== Large ribosomal subunit protein uL11 (rplK), Francisella tularensis [A0Q871] ==

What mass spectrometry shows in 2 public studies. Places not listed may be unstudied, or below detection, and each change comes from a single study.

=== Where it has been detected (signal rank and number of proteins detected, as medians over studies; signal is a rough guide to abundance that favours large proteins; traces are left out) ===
- cultured cells: #62 of 1300 (1 study)

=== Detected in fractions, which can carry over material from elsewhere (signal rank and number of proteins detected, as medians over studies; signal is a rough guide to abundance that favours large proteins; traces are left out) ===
- cultured cells, membranes: #34 of 1100 (1 study)

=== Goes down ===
- lpxD1 null mutant vs wild type, both at 18 °C [membrane-enriched fraction of Francisella tularensis subsp. novicida U112 cultures]: 1.7-fold (n=3)
- lpxD1 null mutant vs wild type, both at 21 °C [membrane-enriched fraction of Francisella tularensis subsp. novicida U112 cultures]: 2.1-fold (n=3)
- lpxD1 null mutant vs wild type, both at 25 °C [membrane-enriched fraction of Francisella tularensis subsp. novicida U112 cultures]: 1.8-fold (n=3)